Dfna5 – Non-syndromic hearing impairment protein 5 homolog, Mus musculus [D3YYP5]

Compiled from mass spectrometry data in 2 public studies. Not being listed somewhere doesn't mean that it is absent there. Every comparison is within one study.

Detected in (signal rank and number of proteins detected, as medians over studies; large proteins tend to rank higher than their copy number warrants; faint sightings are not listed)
• NSC-34 cells [no. 3800 of 6300 (1 study)]
• cortical astrocytes [no. 4500 of 6500 (1 study)]

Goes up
• mouse MH22a hepatoma cells; tirapazamine-resistant subline (kept in 5 µM tirapazamine) vs parental line: 1.3x (n=3)